Protein changes in mouse J774.2 macrophage cells 24 hours after Mycobacterium tuberculosis infection (rows 1–194 of 388)

J774.2 mouse macrophage-like cells were either left uninfected or infected with Mycobacterium tuberculosis at five bacteria per cell for 24 hours, and whole-cell proteomes were compared by label-free mass spectrometry. Tuberculosis bacteria inside macrophages trigger innate immune signalling, including type I interferon responses and the NLRP3 inflammasome, and can drive mitochondrial damage and necrotic cell death.

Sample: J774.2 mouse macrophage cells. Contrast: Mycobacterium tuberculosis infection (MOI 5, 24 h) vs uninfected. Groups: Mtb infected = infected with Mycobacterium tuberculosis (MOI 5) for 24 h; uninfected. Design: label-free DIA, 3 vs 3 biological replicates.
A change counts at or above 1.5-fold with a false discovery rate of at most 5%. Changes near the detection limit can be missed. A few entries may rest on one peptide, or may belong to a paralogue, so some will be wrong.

Of 4224 proteins tested, 186 were higher and 202 lower in “Mtb infected” than in “uninfected”.

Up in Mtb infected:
Gbp2 (Guanylate-binding protein 2): 51000-fold, 3/3 agree; Ifi202 (Interferon-activable protein 202): 12-fold, 3/3 agree; Acod1 (Cis-aconitate decarboxylase): 10-fold, 3/3 agree; Il1rn (Interleukin-1 receptor antagonist protein): 8.7-fold, 3/3 agree; Ifit2 (Interferon-induced protein with tetratricopeptide repeats 2): 8.3-fold, 3/3 agree; Ifit1 (Antiviral innate immune response effector IFIT1): 8.2-fold, 3/3 agree; Isg15 (Ubiquitin-like protein ISG15): 6.7-fold, 3/3 agree; Fth1 (Ferritin heavy chain): 6.5-fold, 3/3 agree; Riok3 (Serine/threonine-protein kinase RIO3): 6.1-fold, 3/3 agree; Ptpn12 (Tyrosine-protein phosphatase non-receptor type 12): 6-fold, 3/3 agree; Phf11a (PHD finger protein 11A): 6-fold, 3/3 agree; Sqstm1 (Sequestosome-1): 5.9-fold, 3/3 agree; Ftl1 (Ferritin light chain 1): 5.3-fold, 3/3 agree; Usp18 (Ubl carboxyl-terminal hydrolase 18): 4.9-fold, 3/3 agree; Plin2 (Perilipin-2): 4.8-fold, 3/3 agree; Gch1 (GTP cyclohydrolase 1): 4-fold, 3/3 agree; Spp1 (Osteopontin): 4-fold, 3/3 agree; Ccl4 (C-C motif chemokine 4): 3.8-fold, 3/3 agree; Cmpk2 (UMP-CMP kinase 2, mitochondrial): 3.7-fold, 3/3 agree; Clec4d (C-type lectin domain family 4 member D): 3.7-fold, 3/3 agree.
Csf2ra (Granulocyte-macrophage colony-stimulating factor receptor subunit alpha): 3.6-fold, 3/3 agree; Herc6 (E3 ISG15--protein ligase Herc6): 3.5-fold, 3/3 agree; Ifi211 (Interferon-activable protein 211): 3.5-fold, 3/3 agree; Atg3 (Ubiquitin-like-conjugating enzyme ATG3): 3.4-fold, 3/3 agree; Oasl2 (2'-5'-oligoadenylate synthase-like protein 2): 3.3-fold, 3/3 agree; Ifi44 (Interferon-induced protein 44): 3.3-fold, 3/3 agree; Gvin1 (Interferon-induced very large GTPase 1): 3.2-fold, 3/3 agree; Lilrb4a (Leukocyte immunoglobulin-like receptor subfamily B member 4A): 3.2-fold, 3/3 agree; Cth (Cystathionine gamma-lyase): 3.1-fold, 3/3 agree; Gbp3 (Guanylate-binding protein 3): 3.1-fold, 3/3 agree; Itm2c (Integral membrane protein 2C): 3.1-fold, 3/3 agree; Ifi44l (Interferon-induced protein 44-like): 3-fold, 3/3 agree; Clec4e (C-type lectin domain family 4 member E): 3-fold, 3/3 agree; Sod2 (Superoxide dismutase [Mn], mitochondrial): 3-fold, 3/3 agree; Mta1 (Metastasis-associated protein MTA1): 2.9-fold, 3/3 agree; Impact (Protein IMPACT): 2.9-fold, 3/3 agree; Icam1 (Intercellular adhesion molecule 1): 2.9-fold, 3/3 agree; Adh7 (All-trans-retinol dehydrogenase [NAD(+)] ADH7): 2.9-fold, 3/3 agree; Rhob (Rho-related GTP-binding protein RhoB): 2.8-fold, 3/3 agree; Adam8 (Disintegrin and metalloproteinase domain-containing protein 8): 2.8-fold, 3/3 agree.
Hmgcr (3-hydroxy-3-methylglutaryl-coenzyme A reductase): 2.7-fold, 3/3 agree; Fhip2a (FHF complex subunit HOOK interacting protein 2A): 2.7-fold, 3/3 agree; Ttn (Titin): 2.7-fold, 3/3 agree; Smim11 (Small integral membrane protein 11): 2.6-fold, 3/3 agree; Ass1 (Argininosuccinate synthase): 2.6-fold, 3/3 agree; Pilra (Paired immunoglobulin-like type 2 receptor alpha): 2.6-fold, 3/3 agree; Nadk (NAD kinase): 2.6-fold, 3/3 agree; Tax1bp1 (Tax1-binding protein 1 homolog): 2.5-fold, 3/3 agree; Ampd3 (AMP deaminase 3): 2.5-fold, 3/3 agree; Slc2a1 (Solute carrier family 2, facilitated glucose transporter member 1): 2.4-fold, 3/3 agree; Mmp12 (Macrophage metalloelastase): 2.4-fold, 3/3 agree; Cfb (Complement factor B): 2.4-fold, 3/3 agree; Mvp (Major vault protein): 2.4-fold, 3/3 agree; Nbr1 (Next to BRCA1 gene 1 protein): 2.4-fold, 3/3 agree; Cpeb4 (Cytoplasmic polyadenylation element-binding protein 4): 2.3-fold, 3/3 agree; Bst2 (Bone marrow stromal antigen 2): 2.3-fold, 3/3 agree; Srxn1 (Sulfiredoxin-1): 2.3-fold, 3/3 agree; Phf11 (PHD finger protein 11): 2.3-fold, 3/3 agree; Trim30a (Tripartite motif-containing protein 30A): 2.3-fold, 3/3 agree; Stat2 (Signal transducer and activator of transcription 2): 2.3-fold, 3/3 agree.
Irgm1 (Immunity-related GTPase family M protein 1): 2.2-fold, 3/3 agree; Txn2 (Thioredoxin, mitochondrial): 2.2-fold, 3/3 agree; Rnf149 (E3 ubiquitin-protein ligase RNF149): 2.2-fold, 3/3 agree; Rexo4 (RNA exonuclease 4): 2.2-fold, 3/3 agree; Ninj1 (Ninjurin-1): 2.1-fold, 3/3 agree; Rigi (Antiviral innate immune response receptor RIG-I): 2.1-fold, 3/3 agree; C3 (Complement C3): 2.1-fold, 3/3 agree; Oas3 (2'-5'-oligoadenylate synthase 3): 2.1-fold, 3/3 agree; Oasl1 (2'-5'-oligoadenylate synthase-like protein 1): 2.1-fold, 3/3 agree; Hmox1 (Heme oxygenase 1): 2.1-fold, 3/3 agree; Maip1 (m-AAA protease-interacting protein 1, mitochondrial): 2.1-fold, 3/3 agree; Gemin6 (Gem-associated protein 6): 2.1-fold, 3/3 agree; Anpep (Aminopeptidase N): 2.1-fold, 3/3 agree; Slc16a10 (Monocarboxylate transporter 10): 2.1-fold, 3/3 agree; Cep162 (Centrosomal protein of 162 kDa): 2-fold, 3/3 agree; Nrp2 (Neuropilin-2): 2-fold, 3/3 agree; Atg2a (Autophagy-related protein 2 homolog A): 2-fold, 3/3 agree; Prl7c1 (Prolactin-7C1): 2-fold, 3/3 agree; Stt3b (Dolichyl-diphosphooligosaccharide--protein glycosyltransferase subunit STT3B): 2-fold, 3/3 agree; Rab20 (Ras-related protein Rab-20): 2-fold, 3/3 agree.
Ifih1 (Interferon-induced helicase C domain-containing protein 1): 2-fold, 3/3 agree; Stat1 (Signal transducer and activator of transcription 1): 2-fold, 3/3 agree; Ly6e (Lymphocyte antigen 6E): 2-fold, 3/3 agree; Ctss (Cathepsin S): 2-fold, 3/3 agree; Etf1 (Eukaryotic peptide chain release factor subunit 1): 2-fold, 3/3 agree; Pigt (GPI-anchor transamidase component PIGT): 2-fold, 3/3 agree; Pon1 (Serum paraoxonase/arylesterase 1): 2-fold, 3/3 agree; Samd9l (Sterile alpha motif domain-containing protein 9-like): 2-fold, 3/3 agree; Cd82 (CD82 antigen): 1.9-fold, 3/3 agree; Ifi204 (Interferon-activable protein 204): 1.9-fold, 3/3 agree; Oas1a (2'-5'-oligoadenylate synthase 1A): 1.9-fold, 3/3 agree; Anxa4 (Annexin A4): 1.9-fold, 3/3 agree; Ikbke (Inhibitor of nuclear factor kappa-B kinase subunit epsilon): 1.9-fold, 3/3 agree; Plpp1 (Phospholipid phosphatase 1): 1.9-fold, 3/3 agree; Slc38a2 (Sodium-coupled neutral amino acid symporter 2): 1.9-fold, 3/3 agree; Parp3 (Protein mono-ADP-ribosyltransferase PARP3): 1.9-fold, 3/3 agree; Lgals3bp (Galectin-3-binding protein): 1.9-fold, 3/3 agree.

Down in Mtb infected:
Mrpl53 (Large ribosomal subunit protein mL53): 14-fold, 3/3 agree; Dnajb6/Dnajb7 (DnaJ homolog subfamily B member 6): 13-fold, 3/3 agree; Med28 (Mediator of RNA polymerase II transcription subunit 28): 11-fold, 3/3 agree; Abitram (Protein Abitram): 5.6-fold, 3/3 agree; Haus3 (HAUS augmin-like complex subunit 3): 4.8-fold, 3/3 agree; Tk1 (Thymidine kinase, cytosolic): 4.6-fold, 3/3 agree; Bub1b (Mitotic checkpoint serine/threonine-protein kinase BUB1 beta): 4.4-fold, 3/3 agree; Pclaf (PCNA-associated factor): 4.4-fold, 3/3 agree; Kif22 (Kinesin-like protein KIF22): 4-fold, 3/3 agree; Abi3 (ABI gene family member 3): 3.9-fold, 3/3 agree; Lpl (Lipoprotein lipase): 3.9-fold, 3/3 agree; Tacc3 (Transforming acidic coiled-coil-containing protein 3): 3.8-fold, 3/3 agree; Nusap1 (Nucleolar and spindle-associated protein 1): 3.8-fold, 3/3 agree; Polr3c (DNA-directed RNA polymerase III subunit RPC3): 3.7-fold, 3/3 agree; Bloc1s6 (Biogenesis of lysosome-related organelles complex 1 subunit 6): 3.7-fold, 3/3 agree; Ccna2 (Cyclin-A2): 3.5-fold, 3/3 agree; Rrm2 (Ribonucleoside-diphosphate reductase subunit M2): 3.5-fold, 3/3 agree; Ttk (Dual specificity protein kinase TTK): 3.4-fold, 3/3 agree; Kif23 (Kinesin-like protein KIF23): 3.4-fold, 3/3 agree; Fam111a (Serine protease FAM111A): 3.1-fold, 3/3 agree; Top2a (DNA topoisomerase 2-alpha): 3.1-fold, 3/3 agree; Pbk (Lymphokine-activated killer T-cell-originated protein kinase): 3.1-fold, 3/3 agree.
Nuf2 (Kinetochore protein Nuf2): 3.1-fold, 3/3 agree; Cdc20 (Cell division cycle protein 20 homolog): 3-fold, 3/3 agree; Aurkb (Aurora kinase B): 3-fold, 3/3 agree; Cpsf2 (Cleavage and polyadenylation specificity factor subunit 2): 3-fold, 3/3 agree; Kif11 (Kinesin-like protein KIF11): 2.9-fold, 3/3 agree; Anln (Anillin): 2.9-fold, 3/3 agree; Dipk2a (Divergent protein kinase domain 2A): 2.9-fold, 3/3 agree; Incenp (Inner centromere protein): 2.9-fold, 3/3 agree; Cdca8 (Borealin): 2.8-fold, 3/3 agree; Tyms (Thymidylate synthase): 2.8-fold, 3/3 agree; Prc1 (Protein regulator of cytokinesis 1): 2.8-fold, 3/3 agree; Lancl1 (Glutathione S-transferase LANCL1): 2.8-fold, 3/3 agree; Ddx54 (ATP-dependent RNA helicase DDX54): 2.8-fold, 3/3 agree; Ythdc1 (YTH domain-containing protein 1): 2.8-fold, 3/3 agree; Uhrf1 (E3 ubiquitin-protein ligase UHRF1): 2.8-fold, 3/3 agree; Plk1 (Serine/threonine-protein kinase PLK1): 2.7-fold, 3/3 agree; Aurka (Aurora kinase A): 2.7-fold, 3/3 agree; Shcbp1 (SHC SH2 domain-binding protein 1): 2.7-fold, 3/3 agree; Ube2c (Ubiquitin-conjugating enzyme E2 C): 2.7-fold, 3/3 agree; Kif2c (Kinesin-like protein KIF2C): 2.6-fold, 3/3 agree; C1qc (Complement C1q subcomponent subunit C): 2.6-fold, 3/3 agree; Ncaph2 (Condensin-2 complex subunit H2): 2.6-fold, 3/3 agree.
Arsb (Arylsulfatase B): 2.6-fold, 3/3 agree; Tfrc (Transferrin receptor protein 1): 2.6-fold, 3/3 agree; Knstrn (Small kinetochore-associated protein): 2.5-fold, 3/3 agree; Cks2 (Cyclin-dependent kinases regulatory subunit 2): 2.5-fold, 3/3 agree; Ifi30 (Gamma-interferon-inducible lysosomal thiol reductase): 2.5-fold, 3/3 agree; Cdca3 (Cell division cycle-associated protein 3): 2.5-fold, 3/3 agree; Csf1r (Macrophage colony-stimulating factor 1 receptor): 2.5-fold, 3/3 agree; Cip2a (Protein CIP2A): 2.4-fold, 3/3 agree; Clec10a (C-type lectin domain family 10 member A): 2.4-fold, 3/3 agree; Cdca2 (Cell division cycle-associated protein 2): 2.4-fold, 2/2 agree; Ppt1 (Palmitoyl-protein thioesterase 1): 2.4-fold, 3/3 agree; Mrps11 (Small ribosomal subunit protein uS11m): 2.3-fold, 3/3 agree; Hmmr (Hyaluronan mediated motility receptor): 2.3-fold, 3/3 agree; Rnaset2a/Rnaset2b (Ribonuclease T2-A): 2.3-fold, 3/3 agree; Gmnn (Geminin): 2.3-fold, 2/2 agree; H2ac20/Hist2h2aa1 (Histone H2A type 2-C): 2.3-fold, 3/3 agree; Chaf1a (Chromatin assembly factor 1 subunit A): 2.3-fold, 3/3 agree; Kpna2 (Importin subunit alpha-1): 2.2-fold, 3/3 agree; Cd72 (B-cell differentiation antigen CD72): 2.2-fold, 3/3 agree; Cyth4 (Cytohesin-4): 2.2-fold, 3/3 agree; Osbpl3 (Oxysterol-binding protein-related protein 3): 2.2-fold, 3/3 agree; Espl1 (Separin): 2.2-fold, 3/3 agree.
H4c1 (Histone H4): 2.2-fold, 3/3 agree; Mef2c (Myocyte-specific enhancer factor 2C): 2.2-fold, 3/3 agree; Rbl1 (Retinoblastoma-like protein 1): 2.2-fold, 3/3 agree; Haus5 (HAUS augmin-like complex subunit 5): 2.2-fold, 3/3 agree; Hirip3 (HIRA-interacting protein 3): 2.2-fold, 3/3 agree; Ncapg2 (Condensin-2 complex subunit G2): 2.2-fold, 3/3 agree; Snapin (SNARE-associated protein Snapin): 2.1-fold, 3/3 agree; Clec12a (C-type lectin domain family 12 member A): 2.1-fold, 3/3 agree; Cdca7 (Cell division cycle-associated protein 7): 2.1-fold, 3/3 agree; Nop9 (Nucleolar protein 9): 2.1-fold, 3/3 agree; Med1 (Mediator of RNA polymerase II transcription subunit 1): 2.1-fold, 3/3 agree; Casp2 (Caspase-2): 2.1-fold, 3/3 agree; Sp3 (Transcription factor Sp3): 2.1-fold, 3/3 agree; Pmf1 (Polyamine-modulated factor 1): 2.1-fold, 3/3 agree; Ttf2 (Transcription termination factor 2): 2.1-fold, 3/3 agree; Lgmn (Legumain): 2.1-fold, 3/3 agree; Cox20 (Cytochrome c oxidase assembly protein COX20, mitochondrial): 2.1-fold, 3/3 agree; Nsd2 (Histone-lysine N-methyltransferase NSD2): 2-fold, 3/3 agree; Fanci (Fanconi anemia group I protein homolog): 2-fold, 3/3 agree; H3-5/H3-3a (Histone H3.3C): 2-fold, 3/3 agree; Pole3 (DNA polymerase epsilon subunit 3): 2-fold, 3/3 agree; Ncapd3 (Condensin-2 complex subunit D3): 2-fold, 3/3 agree.
Chek1 (Serine/threonine-protein kinase Chk1): 2-fold, 3/3 agree; Pycard (Apoptosis-associated speck-like protein containing a CARD): 2-fold, 3/3 agree; Parp2 (Poly [ADP-ribose] polymerase 2): 2-fold, 3/3 agree; Znf706 (Zinc finger protein 706): 2-fold, 3/3 agree; Cst3 (Cystatin-C): 2-fold, 3/3 agree; Fam107b (Protein FAM107B): 2-fold, 3/3 agree; Atad2 (ATPase family AAA domain-containing protein 2): 2-fold, 3/3 agree; Ube2s (Ubiquitin-conjugating enzyme E2 S): 2-fold, 3/3 agree; Rufy1 (RUN and FYVE domain-containing protein 1): 2-fold, 3/3 agree.

Proteins induced by interferon (Ifit1, Ifit2, Isg15, Usp18, Oasl2, Herc6, guanylate-binding protein 2) rise together with the itaconate-producing enzyme Acod1, IL-1 receptor antagonist, ferritin chains and heme oxygenase 1. Many mitosis and DNA-replication proteins fall (Top2a, Ccna2, Aurkb, Cdc20, Kif11, Rrm2, Tk1), consistent with infected cultures ceasing to proliferate. The very large fold for guanylate-binding protein 2 reflects near-undetectable levels in uninfected cells, where missing values were filled with low intensities, so its size should not be taken literally.